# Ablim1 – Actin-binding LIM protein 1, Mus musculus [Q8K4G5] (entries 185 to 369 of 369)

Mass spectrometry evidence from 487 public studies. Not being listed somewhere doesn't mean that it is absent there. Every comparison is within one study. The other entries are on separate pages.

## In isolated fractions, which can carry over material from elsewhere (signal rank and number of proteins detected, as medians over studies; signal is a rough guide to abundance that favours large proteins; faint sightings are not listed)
* hippocampus, synaptic membranes  no. 520 of 2900 (1 study)
* heart, mitochondria  no. 430 of 1900 (2 studies, 360 to 500)
* cerebral cortex, synaptoneurosomes  no. 1000 of 8600 (1 study)
* brown adipose tissue, mitochondria  no. 720 of 4300 (1 study)
* prefrontal cortex, synaptic membranes  no. 640 of 3100 (1 study)
* heart, membranes  no. 850 of 4900 (1 study)
* brain, synaptoneurosomes  no. 840 of 4300 (1 study)
* lung, nuclear extract  no. 1200 of 7400 (1 study)
* T-cell blasts, exosomes  no. 850 of 3100 (1 study)
* cortical neuron neurites, neurites  no. 1100 of 4500 (1 study)
* brain, membranes  no. 990 of 3900 (3 studies, 620 to 1100)
* hippocampus, synaptosomes  no. 1100 of 5000 (3 studies, 1000 to 2000)
* brain, extracellular vesicles  no. 1000 of 3700 (1 study)
* cerebral cortex, synaptosomes  no. 1400 of 6400 (2 studies, 1000 to 1800)
* C2C12 cells, nucleus  no. 1700 of 5800 (1 study)
* kidney, nuclear extract  no. 1900 of 7200 (1 study)

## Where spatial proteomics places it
* plasma membrane (UniProt gives cytoplasm and cytoskeleton)  cortical neurons

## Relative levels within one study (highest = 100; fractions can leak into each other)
* glomerular endothelial cells 100, mesangial cells 33
* brain 100, kidney 89, liver 42
* thymus 100, spleen 46
* skeletal muscle 100, muscle-tendon junction 89, tendon 43
* brain 100, kidney 60, liver 36
* heart 100, subcutaneous white adipose tissue 27, gonadal adipose tissue 23, kidney 19, down to spleen 3
* sciatic nerve 100, paw skin 22, dorsal spinal cord 19, dorsal root ganglion 14
* cerebellum 100, frontal cortex 60, hippocampus 45, septum 39, down to olfactory bulb 31

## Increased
* rapamycin vs no rapamycin, both with anti-IgM + anti-CD40 + IL-4 — primary B cells from mouse lymph nodes, activated in culture — 1.5x (n=3)
* MYCi361 vs untreated, both activated — primary B cells from mouse lymph nodes — 1.5x (n=3)
* TLR9 ligand added vs none, in wild-type B cells stimulated with anti-IgM and anti-CD40 — splenic CD23+ B cells from mice, purified and stimulated in vitro — 1.7x (n=4)
* TLR9 ligand added vs none, in Rock1 knockout B cells stimulated with anti-IgM and anti-CD40 — splenic CD23+ B cells from mice, purified and stimulated in vitro — 1.8x (n=4)
* FOXO inhibitor vs none, both under mTOR inhibitor for 2 days — single pre-implantation mouse embryos — 2.2x (n=5)
* FOXO inhibitor vs none, both with L-carnitine under mTOR inhibitor for 5 days — single pre-implantation mouse embryos — 2.2x (n=5)
* Compound 27 Elovl1 inhibitor (5 days) vs vehicle — cytoplasmic fraction of bone marrow cells from INR leukemic mice co-cultured with bone marrow endothelial cells — 1.7x (n=3)
* high-fat diet vs normal chow diet — interscapular brown adipose tissue of mice — 1.4x (n=4)
* 12 weeks high-fat diet vs chow diet, in wild type — brown adipose tissue of mice — 1.5x (n=4)
* PD184352 (2 uM) vs no inhibitor, both GP33-stimulated for 24 h — CD8 T cells sorted from lymph nodes of P14 TCR-transgenic mice after in vitro peptide stimulation — 2.5x (n=3)
* C. rodentium-attached vs non-attached cells, wild-type infection at 6 dpi — EpCAM+ colonic epithelial cells sorted from distal colon of C57BL/6 mice — 1.7x (n=3)
* C. rodentium-attached vs non-attached cells, CRM12 infection at 6 dpi — EpCAM+ colonic epithelial cells sorted from distal colon of C57BL/6 mice — 1.4x (n=3)
* lysolecithin lesion at 7 dpi vs no injection — corpus callosum of mice — 1.6x (n=4)
* COX10 knockout vs wild type — gastrocnemius muscle of adult male mice — 2.2x (n=3)
* high-fat diet-induced obesity vs chow-fed control — inguinal white adipose tissue of adult male C57BL/6J mice — 2.8x (n=5)
* 4 weeks vs 1 week of age — kidney of C57BL/6J mice — 1.7x (n=10)
* postnatal day 30 vs postnatal day 1, wild type — whole lenses of postnatal day 30 C57BL/6J mice vs whole lenses of postnatal day 1 C57BL/6J mice — 1.5x (n=3)
* Apc/Smad4 intestinal cancer cachexia vs wild-type littermates, females — liver of C57BL/6N-background mice — 1.4x (n=2)
* Apc/Smad4 intestinal cancer cachexia vs wild-type littermates, males — liver of C57BL/6N-background mice — 1.7x (n=2)
* 32 °C vs 37 °C, both in 350 mOsm/l medium — quiescent primary lung fibroblasts from mice, grown to confluence in culture — 1.4x (n=2)
* tirapazamine-resistant subline (kept in 5 µM tirapazamine) vs parental line — mouse MH22a hepatoma cells — 1.5x (n=3)
* 4F mini-oocytes (day 21) vs in vivo fully grown oocytes — oocyte-like cells (mini-oocytes) induced in culture from mouse embryonic stem cells vs fully grown oocytes collected from ovaries of mice — 1.8x (n=3)
* E15.5 vs E14 — neocortex lysate of CD-1 mice — 4.9x (n=3)
* ERK inhibitor (24 h) vs DMSO — primary myoblasts isolated from mouse gastrocnemius muscle and expanded in culture — 100x (n=3)
* voluntary wheel running vs sedentary, female mice at ZT16 — quadriceps muscle of young mice — 1.8x (n=3)
* dietary restriction vs ad libitum feeding — small intestinal crypts of young mice — 1.8x (n=4)
* hypergravity (3 g) vs normal gravity (1 g) — soleus muscle of adult male C57BL/6J mice — 1.8x (n=5)
* 4 weeks vs 1 week of age — spleen of C57BL/6J mice — 3.1x (n=10)

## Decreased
* trametinib plus nintedanib (3 days) vs untreated — secreted proteins in concentrated culture supernatant of mouse 9091 pancreatic cancer cells — 1.6x (n=3)
* trametinib plus nintedanib (7 days) vs untreated — secreted proteins in concentrated culture supernatant of mouse 9091 pancreatic cancer cells — 1.7x (n=3)
* LPS + IL-4 stimulation vs naive — primary B cells from mouse lymph nodes, activated in culture — 1.6x (n=3)
* activated vs naive — primary B cells from mouse lymph nodes — 4.1x (n=3)
* LPS and IL-4 (24 h) vs naive — CD19+ B cells sorted from lymph nodes of adult C57BL/6 mice — 1.8x (n=3)
* anti-CD40 (40 h) vs naive — B cells purified from lymph nodes of adult C57BL/6 mice — 1.7x (n=3)
* anti-CD40 + IL-4 (40 h) vs naive — B cells purified from lymph nodes of adult C57BL/6 mice — 2x (n=3)
* anti-IgM (40 h) vs naive — B cells purified from lymph nodes of adult C57BL/6 mice — 5.8x (n=3)
* anti-IgM + anti-CD40 (40 h) vs naive — B cells purified from lymph nodes of adult C57BL/6 mice — 5.4x (n=3); this study has 2 more such comparisons
* CD3/CD28 activation for 24 h vs non-stimulated, empty vector — primary CD4+ T cells from mice transduced with an empty vector — 2.7x (n=4)
* CD3/CD28 activation for 48 h vs non-stimulated, empty vector — primary CD4+ T cells from mice transduced with an empty vector — 3x (n=4)
* CD3/CD28 stimulation for 48 h vs not stimulated, Foxk1 knockout — CD8+ T cells from wild-type mice — 4.1x (n=4)
* wild-type C. rodentium-attached cells (6 dpi) vs uninfected — EpCAM+ colonic epithelial cells sorted from distal colon of C57BL/6 mice — 1.4x (n=3)
* CRM12 C. rodentium-attached cells (6 dpi) vs uninfected — EpCAM+ colonic epithelial cells sorted from distal colon of C57BL/6 mice — 1.3x (n=3)
* geriatric vs young, both with control GFP adenovirus — muscle stem cells from geriatric mice, cultured for 72 h vs muscle stem cells from young mice, cultured for 72 h — quantified only in young GFP (n=3)
* CYLD-deficient vs wild-type, day 4 of reprogramming — mouse embryonic fibroblasts and early iPSC colonies during reprogramming with Yamanaka factors — 4.1x (n=3)
* day 3 vs day 0 of reprogramming, wild-type — mouse embryonic fibroblasts and early iPSC colonies during reprogramming with Yamanaka factors — 3x (n=3)
* day 3 vs day 0 of reprogramming, CYLD-deficient — mouse embryonic fibroblasts and early iPSC colonies during reprogramming with Yamanaka factors — 3.4x (n=3)
* 1.5 mM IMT (48 h) vs untreated control — mouse embryonic fibroblasts — 1.6x (n=4)
* 8 weeks high-fat diet vs 8 weeks regular chow — epididymal visceral white adipose tissue of mice — 4.2x (n=5)
* 4 weeks high-fat diet then 4 weeks chow vs 8 weeks regular chow — epididymal visceral white adipose tissue of mice — 5.2x (n=5)
* medium from Atg7 knockout adipocytes vs medium from wild type adipocytes, both on high-fat diet — medium conditioned for 24 h by gonadal white adipose tissue adipocytes from high-fat-diet-fed mice — 3x (n=4)
* heterozygous Chchd10 mutant knock-in vs wild type — heart tissue of mice — 1.9x (n=4)
* wild-type Citrobacter rodentium infection vs uninfected — intestinal epithelial cells isolated from the colon of mice — 1.4x (n=2)
* unilateral ureteral obstruction vs sham operation — kidney of adult mice — quantified only in Sham (n=5)
* bleomycin vs saline, in Vcan heterozygous mice — lung tissue of mice — 1.6x (n=3)
* day 21 vs day 7 of osteogenic differentiation — matrix vesicles isolated from extracellular matrix of MC3T3-E1 mouse osteoblast cultures — 1.8x (n=3)
* Ndufs4 knockout vs non-targeting control — allograft tumors of mouse melanoma cells grown in C57BL/6 mice — 1.8x (n=4)
* tetrathiomolybdate (48 h) vs untreated — mouse EO771.ML1 mammary tumour cells — 1.3x
* 24 h activation with anti-CD3/CD28 vs resting, young mice — naive CD4+ T cells purified from spleens of mice — 4.2x (n=3)
* Erk1 R84H vs wild-type Erk1, day 1 — NIH3T3 mouse fibroblast stable clones expressing human Erk1 — 43x (n=3)
* Erk1 R84S vs wild-type Erk1, day 3 — NIH3T3 mouse fibroblast stable clones expressing human Erk1 — 5.5x (n=3)
* Erk1 R84H vs wild-type Erk1, day 3 — NIH3T3 mouse fibroblast stable clones expressing human Erk1 — 54x (n=3)
* postnatal day 15 vs day 10 — oocytes isolated from mouse ovaries — 2.2x (n=6)
* Mfn2 knockout vs control, at 8 weeks — YFP-high sorted Purkinje neurons of mice — 1.6x (n=3)
* activated (CD11a-positive) vs control (CD11a-negative) CD4+ T cells, in wild-type mice — flow-sorted splenic CD4+ T cells from Plasmodium chabaudi-infected mice at day 6 of infection — 1.7x (n=3)
* activated (CD11a-positive) vs control (CD11a-negative) CD4+ T cells, in P2rx7 knockout mice — flow-sorted splenic CD4+ T cells from Plasmodium chabaudi-infected mice at day 6 of infection — 1.9x (n=3)
* glutamatergic neuron-specific Fbxo7 knockout vs wild type — synaptic membrane fraction from striatum of mice — 2.3x (n=3)
* IL-1β and IL-23 (psoriatic) vs IL-7 alone (homeostatic) — in vitro-expanded IL-17-producing γδ T cells from mouse lymph nodes — 1.6x (n=12)

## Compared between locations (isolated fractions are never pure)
* MoVes vs large EVs — extracellular vesicles from mouse 4T1 breast cancer cells — 10x lower (n=3)
* isolated brain endothelial cells vs full brain tissue — Mus musculus — 7.7x higher (n=4)
* cerebellum vs frontal cortex — Mus musculus — 1.6x higher (n=8)
* GFP-positive interneurons vs GFP-negative cells, both sham — Mus musculus — 1.5x higher (n=6)
* distal vs proximal colon epithelium — Mus musculus — 1.5x lower (n=4)
* kidney vs brain — Mus musculus — 1.7x lower (n=2)
* kidney vs liver, ZT7 — Mus musculus nuclear extract — 1.8x higher (n=3)
* liver vs brain — Mus musculus — 2.4x lower (n=2)
* liver vs brain — Mus musculus — 2.8x lower (n=2)
* lung vs liver, ZT7 — Mus musculus nuclear extract — 2.3x higher (n=3)
* lung vs liver, ZT10 — Mus musculus nuclear extract — 3.8x higher (n=3)
* mesangial cells vs endothelial cells — Mus musculus — 3x lower (n=5)
* podocytes vs endothelial cells — Mus musculus — quantified only in endothelial (n=5)
* fast-twitch vs slow-twitch fibres, wild type — single skeletal muscle fibres from mice — 4.4x lower (n=4)
* tendon vs central muscle — soleus muscle of mice, dissected into parts — 2.4x lower (n=4)
* tendon vs muscle-tendon junction — soleus muscle of mice, dissected into parts — 2.2x lower (n=4)
* thymus vs spleen — Mus musculus — 1.9x higher (n=3)

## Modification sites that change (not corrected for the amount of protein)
* S216 phosphorylation (Q8K4G5): dexamethasone vs untreated, both insulin-stimulated — mouse 3T3-L1 adipocytes differentiated in culture — 4.9x lower (n=4)
* S216 phosphorylation (Q8K4G5): dexamethasone vs untreated, both unstimulated — mouse 3T3-L1 adipocytes differentiated in culture — 3.2x lower (n=4)
* S216 phosphorylation (Q8K4G5): 32 °C vs 37 °C, both in 350 mOsm/l medium — quiescent primary lung fibroblasts from mice, grown to confluence in culture — 1.5x higher (n=2)
* S396 phosphorylation (Q8K4G5): chronic insulin vs untreated, both insulin-stimulated — mouse 3T3-L1 adipocytes differentiated in culture — 1.6x higher (n=4)
* S396 phosphorylation (Q8K4G5): dexamethasone vs untreated, both insulin-stimulated — mouse 3T3-L1 adipocytes differentiated in culture — 3.4x lower (n=4)
* S396 phosphorylation (Q8K4G5): dexamethasone vs untreated, both unstimulated — mouse 3T3-L1 adipocytes differentiated in culture — 4x lower (n=4)
* S411 phosphorylation (Q8K4G5): p38a deletion (4-hydroxytamoxifen) vs ethanol vehicle — mouse mammary tumour cells with a conditional p38a (Mapk14) allele, SILAC-labelled cultures, phosphopeptide-enriched — 1.7x higher (n=7)
* S411 phosphorylation (Q8K4G5): Fgfr2 lacking exon 18 overexpression vs GFP — mouse NMuMG mammary epithelial cells stably expressing the indicated construct — 1.7x lower (n=4)
* S411 phosphorylation (Q8K4G5): Fgfr2 lacking exon 18 fused to Bicc1 vs full-length Fgfr2 fused to Bicc1 — mouse NMuMG mammary epithelial cells stably expressing the indicated construct — 1.5x lower (n=3)
* S466 phosphorylation (Q8K4G5): dexamethasone vs untreated, both unstimulated — mouse 3T3-L1 adipocytes differentiated in culture — 3x lower (n=4)
* S466 phosphorylation (Q8K4G5): HBSS starvation (1 h) vs fed DMEM, in ULK1-re-expressing cells — ULK1/ULK2 double knockout mouse embryonic fibroblasts — 1.9x lower (n=5)
* S470 phosphorylation (Q8K4G5): dexamethasone vs untreated, both insulin-stimulated — mouse 3T3-L1 adipocytes differentiated in culture — 2.9x lower (n=4)
* S470 phosphorylation (Q8K4G5): dexamethasone vs untreated, both unstimulated — mouse 3T3-L1 adipocytes differentiated in culture — 2.9x lower (n=4)
* S470 phosphorylation (Q8K4G5): Fgfr2 lacking exon 18 overexpression vs GFP — mouse NMuMG mammary epithelial cells stably expressing the indicated construct — 2.9x lower (n=4)
* S470 phosphorylation (Q8K4G5): Fgfr2 lacking exon 18 vs full-length Fgfr2 — mouse NMuMG mammary epithelial cells stably expressing the indicated construct — 2.5x lower (n=4)
* S470 phosphorylation (Q8K4G5): Fgfr2 lacking exon 18 fused to Bicc1 vs full-length Fgfr2 fused to Bicc1 — mouse NMuMG mammary epithelial cells stably expressing the indicated construct — 4.3x lower (n=3)
* S475 phosphorylation (Q8K4G5): dexamethasone vs untreated, both insulin-stimulated — mouse 3T3-L1 adipocytes differentiated in culture — 1.9x lower (n=4)
* S475 phosphorylation (Q8K4G5): dexamethasone vs untreated, both unstimulated — mouse 3T3-L1 adipocytes differentiated in culture — 1.8x lower (n=4)
* S475 phosphorylation (Q8K4G5): 72 h of epiblast-like cell induction vs untreated — mouse embryonic stem cells (E14TG2a) differentiated towards epiblast-like cells — 2.9x lower (n=4)
* S475 phosphorylation (Q8K4G5): 32 °C vs 37 °C, both in 350 mOsm/l medium — quiescent primary lung fibroblasts from mice, grown to confluence in culture — 2.3x higher (n=2)
* S475 phosphorylation (Q8K4G5): Fgfr2 lacking exon 18 overexpression vs GFP — mouse NMuMG mammary epithelial cells stably expressing the indicated construct — 3.1x lower (n=4)
* S475 phosphorylation (Q8K4G5): Fgfr2 lacking exon 18 vs full-length Fgfr2 — mouse NMuMG mammary epithelial cells stably expressing the indicated construct — 2.3x lower (n=4)
* S479 phosphorylation (Q8K4G5): chronic insulin vs untreated, both insulin-stimulated — mouse 3T3-L1 adipocytes differentiated in culture — 1.6x higher (n=4)
* S479 phosphorylation (Q8K4G5): antimycin A vs untreated, both insulin-stimulated — mouse 3T3-L1 adipocytes differentiated in culture — 2.6x lower (n=4)
* S479 phosphorylation (Q8K4G5): HBSS starvation (1 h) vs fed DMEM, in ULK1-re-expressing cells — ULK1/ULK2 double knockout mouse embryonic fibroblasts — 1.9x lower (n=5)
* S479 phosphorylation (Q8K4G5): 72 h of epiblast-like cell induction vs untreated — mouse embryonic stem cells (E14TG2a) differentiated towards epiblast-like cells — 2x lower (n=4)
* S479 phosphorylation (Q8K4G5): full-length Fgfr2 overexpression vs GFP — mouse NMuMG mammary epithelial cells stably expressing the indicated construct — 1.7x lower (n=4)
* S494 phosphorylation (Q8K4G5): ErbB2 knock-in with ERRα knockout vs wild type — hearts of 15-week-old male FVB mice — 5.3x higher (n=5)
* S496 phosphorylation (Q8K4G5): dexamethasone vs untreated, both insulin-stimulated — mouse 3T3-L1 adipocytes differentiated in culture — 3.5x lower (n=4)
* S496 phosphorylation (Q8K4G5): TNF vs untreated, both insulin-stimulated — mouse 3T3-L1 adipocytes differentiated in culture — 1.6x lower (n=4)
* S496 phosphorylation (Q8K4G5): dexamethasone vs untreated, both unstimulated — mouse 3T3-L1 adipocytes differentiated in culture — 2.4x lower (n=4)
* S496 phosphorylation (Q8K4G5): Fgfr2 lacking exon 18 overexpression vs GFP — mouse NMuMG mammary epithelial cells stably expressing the indicated construct — 2.2x lower (n=4)
* S496 phosphorylation (Q8K4G5): Fgfr2 lacking exon 18 vs full-length Fgfr2 — mouse NMuMG mammary epithelial cells stably expressing the indicated construct — 2x lower (n=4)
* S496 phosphorylation (Q8K4G5): Fgfr2 lacking exon 18 fused to Bicc1 vs full-length Fgfr2 fused to Bicc1 — mouse NMuMG mammary epithelial cells stably expressing the indicated construct — 2.2x lower (n=3)
* S499 phosphorylation (Q8K4G5): 72 h of epiblast-like cell induction vs untreated — mouse embryonic stem cells (E14TG2a) differentiated towards epiblast-like cells — 3.2x lower (n=4)
* S502 phosphorylation (Q8K4G5): HBSS starvation (1 h) vs fed DMEM, in ULK1-re-expressing cells — ULK1/ULK2 double knockout mouse embryonic fibroblasts — 1.8x lower (n=5)
* S502 phosphorylation (Q8K4G5): compound 258 (2 h) vs vehicle (2 h) — muscle bundles of mice — 1.8x lower (n=5)
* S502 phosphorylation (Q8K4G5): Fgfr2 lacking exon 18 overexpression vs GFP — mouse NMuMG mammary epithelial cells stably expressing the indicated construct — 1.5x lower (n=4)
* S670 phosphorylation (Q8K4G5): dexamethasone vs untreated, both insulin-stimulated — mouse 3T3-L1 adipocytes differentiated in culture — 2.6x lower (n=4)
* S670 phosphorylation (Q8K4G5): dexamethasone vs untreated, both unstimulated — mouse 3T3-L1 adipocytes differentiated in culture — 2.4x lower (n=4)
* S670 phosphorylation (Q8K4G5): Fgfr2 lacking exon 18 overexpression vs GFP — mouse NMuMG mammary epithelial cells stably expressing the indicated construct — 3x lower (n=4)
* S670 phosphorylation (Q8K4G5): Fgfr2 lacking exon 18 vs full-length Fgfr2 — mouse NMuMG mammary epithelial cells stably expressing the indicated construct — 2.3x lower (n=4)
* S670 phosphorylation (Q8K4G5): Fgfr2 lacking exon 18 fused to Bicc1 vs full-length Fgfr2 fused to Bicc1 — mouse NMuMG mammary epithelial cells stably expressing the indicated construct — 2.3x lower (n=3)
* S671 phosphorylation (Q8K4G5): long-acting glucagon analogue vs vehicle, chow diet — liver of mice — 2.9x higher (n=4)
* S671 phosphorylation (Q8K4G5): long-acting glucagon analogue vs vehicle, wild type on high-fat diet — liver of mice — 3.2x higher (n=4)
* S671 phosphorylation (Q8K4G5): Fgfr2 lacking exon 18 overexpression vs GFP — mouse NMuMG mammary epithelial cells stably expressing the indicated construct — 2.9x lower (n=4)
* S671 phosphorylation (Q8K4G5): Fgfr2 lacking exon 18 vs full-length Fgfr2 — mouse NMuMG mammary epithelial cells stably expressing the indicated construct — 2.6x lower (n=4)
* S671 phosphorylation (Q8K4G5): Fgfr2 lacking exon 18 fused to Bicc1 vs full-length Fgfr2 fused to Bicc1 — mouse NMuMG mammary epithelial cells stably expressing the indicated construct — 2x lower (n=3)
* S723 phosphorylation (Q8K4G5): high KCl (56 mM, 5 min) vs low KCl (5.6 mM, 5 min) — cultured hippocampal neurons from mouse embryos (DIV21) — 1.6x lower (n=4)
* S723 phosphorylation (Q8K4G5): full-length Fgfr2 overexpression vs GFP — mouse NMuMG mammary epithelial cells stably expressing the indicated construct — 1.5x lower (n=4)
* S734 phosphorylation (Q8K4G5): HBSS starvation (1 h) vs fed DMEM, in ULK1-re-expressing cells — ULK1/ULK2 double knockout mouse embryonic fibroblasts — 3.3x higher (n=5)
* S738 phosphorylation (Q8K4G5): dexamethasone vs untreated, both insulin-stimulated — mouse 3T3-L1 adipocytes differentiated in culture — 2.6x lower (n=4)
* S738 phosphorylation (Q8K4G5): dexamethasone vs untreated, both unstimulated — mouse 3T3-L1 adipocytes differentiated in culture — 2.7x lower (n=4)
* S738 phosphorylation (Q8K4G5): HBSS starvation (1 h) vs fed DMEM, in ULK1-re-expressing cells — ULK1/ULK2 double knockout mouse embryonic fibroblasts — 2x higher (n=5)
* S738 phosphorylation (Q8K4G5): 24 h of epiblast-like cell induction vs untreated — mouse embryonic stem cells (E14TG2a) differentiated towards epiblast-like cells — 3.8x lower (n=4)
* S738 phosphorylation (Q8K4G5): 32 °C vs 37 °C, both in 350 mOsm/l medium — quiescent primary lung fibroblasts from mice, grown to confluence in culture — 1.7x higher (n=2)
* S738 phosphorylation (Q8K4G5): Fgfr2 lacking exon 18 overexpression vs GFP — mouse NMuMG mammary epithelial cells stably expressing the indicated construct — 2x lower (n=4)
* S738 phosphorylation (Q8K4G5): Fgfr2 lacking exon 18 vs full-length Fgfr2 — mouse NMuMG mammary epithelial cells stably expressing the indicated construct — 1.7x lower (n=4)
* S752 phosphorylation (Q8K4G5): Fgfr2 lacking exon 18 overexpression vs GFP — mouse NMuMG mammary epithelial cells stably expressing the indicated construct — 2.7x lower (n=4)
* S752 phosphorylation (Q8K4G5): Fgfr2 lacking exon 18 vs full-length Fgfr2 — mouse NMuMG mammary epithelial cells stably expressing the indicated construct — 2.4x lower (n=4)
* S752 phosphorylation (Q8K4G5): Fgfr2 lacking exon 18 fused to Bicc1 vs full-length Fgfr2 fused to Bicc1 — mouse NMuMG mammary epithelial cells stably expressing the indicated construct — 2.4x lower (n=3)
* S760 phosphorylation (Q8K4G5): HBSS starvation (1 h) vs fed DMEM, in ULK1-re-expressing cells — ULK1/ULK2 double knockout mouse embryonic fibroblasts — 2.2x higher (n=5)
* S760 phosphorylation (Q8K4G5): Fgfr2 lacking exon 18 overexpression vs GFP — mouse NMuMG mammary epithelial cells stably expressing the indicated construct — 1.6x lower (n=4)
* S760 phosphorylation (Q8K4G5): Fgfr2 lacking exon 18 vs full-length Fgfr2 — mouse NMuMG mammary epithelial cells stably expressing the indicated construct — 2x lower (n=4)
* S789 phosphorylation (Q8K4G5): HBSS starvation (1 h) vs fed DMEM, in ULK1-re-expressing cells — ULK1/ULK2 double knockout mouse embryonic fibroblasts — 2.4x higher (n=5)
* S789 phosphorylation (Q8K4G5): Fgfr2 lacking exon 18 overexpression vs GFP — mouse NMuMG mammary epithelial cells stably expressing the indicated construct — 1.7x lower (n=4)
* S789 phosphorylation (Q8K4G5): Fgfr2 lacking exon 18 vs full-length Fgfr2 — mouse NMuMG mammary epithelial cells stably expressing the indicated construct — 1.7x lower (n=4)
* T477 phosphorylation (Q8K4G5): ErbB2 knock-in with ERRα knockout vs wild type — hearts of 15-week-old male FVB mice — quantified only in Wild type (n=5)
* Y264 phosphotyrosine (Q8K4G5): Fgfr2 lacking exon 18 vs full-length Fgfr2 — mouse NMuMG mammary epithelial cells stably expressing the indicated construct — 1.9x lower (n=3)
* Y277 phosphotyrosine (Q8K4G5): Fgfr2 lacking exon 18 vs full-length Fgfr2 — mouse NMuMG mammary epithelial cells stably expressing the indicated construct — 2.6x lower (n=3)
* Y401 phosphotyrosine (Q8K4G5): Fgfr2 lacking exon 18 vs full-length Fgfr2 — mouse NMuMG mammary epithelial cells stably expressing the indicated construct — 2.9x lower (n=3)
* Y450 phosphotyrosine (Q8K4G5): Fgfr2 lacking exon 18 vs full-length Fgfr2 — mouse NMuMG mammary epithelial cells stably expressing the indicated construct — quantified only in Fgfr2-FL (n=3)
* Y483 phosphorylation (Q8K4G5): antimycin A vs untreated, both insulin-stimulated — mouse 3T3-L1 adipocytes differentiated in culture — 2.7x lower (n=4)
* Y505 phosphotyrosine (Q8K4G5): Fgfr2 lacking exon 18 vs full-length Fgfr2 — mouse NMuMG mammary epithelial cells stably expressing the indicated construct — 2.7x lower (n=3)
* Y510 phosphotyrosine (Q8K4G5): Fgfr2 lacking exon 18 vs full-length Fgfr2 — mouse NMuMG mammary epithelial cells stably expressing the indicated construct — 2.4x lower (n=3)
* Y761 phosphotyrosine (Q8K4G5): Fgfr2 lacking exon 18 vs full-length Fgfr2 — mouse NMuMG mammary epithelial cells stably expressing the indicated construct — quantified only in Fgfr2-FL (n=3)